Rattus norvegicus C1r, C1r protein [B5DEH7]

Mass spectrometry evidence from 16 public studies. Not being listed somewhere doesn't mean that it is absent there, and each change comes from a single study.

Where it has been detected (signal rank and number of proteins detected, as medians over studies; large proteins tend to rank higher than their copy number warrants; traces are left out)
- blood plasma; rank 120 of 650 (2 studies, 120 to 130)
- biotube graft; rank 420 of 1600 (1 study)
- cerebrospinal fluid; rank 490 of 990 (1 study)
- blood; rank 770 of 1400 (1 study)
- urine; rank 1200 of 1900 (1 study)
- bone marrow mesenchymal stromal cells; rank 2500 of 7300 (1 study)
- left atrium; rank 2700 of 5600 (1 study)
- heart; rank 3000 of 6700 (1 study)
- neurointermediate lobe of pituitary; rank 3100 of 7000 (1 study)
- right atrium; rank 3000 of 5700 (1 study)
- liver; rank 3100 of 5900 (2 studies, 1700 to 4600)
- left ventricle; rank 3100 of 5400 (1 study)
- right ventricle; rank 3500 of 5300 (1 study)

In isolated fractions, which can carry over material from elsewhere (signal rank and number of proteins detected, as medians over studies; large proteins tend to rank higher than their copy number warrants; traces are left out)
- neonatal ventricular myocytes, culture medium; rank 50 of 620 (1 study)
- L6 myoblasts, membranes; rank 1800 of 6200 (1 study)

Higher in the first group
- hippocampus of 8.5-month-old male rats; NHE6 knockout vs wild type: 1.5× (n=7)
- membrane-enriched fraction of rat L6 myoblast cell line differentiated into myotubes; 3 days of differentiation vs undifferentiated myoblasts: 1.4× (n=3)
- lung tissue of rats; 3 h after oleic acid vs before treatment: 3× (n=3)
- lung tissue of rats; 6 h after oleic acid vs before treatment: 2.6× (n=3)
- lung tissue of rats; 24 h after oleic acid vs before treatment: 1.5× (n=3)
- neonatal rat ventricular myocytes in culture; Tbx18 transduction vs GFP transduction: 1.7× (n=5)

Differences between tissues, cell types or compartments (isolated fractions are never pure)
- heart tissue of rats; right atrium vs right ventricle: 1.8× higher (n=3)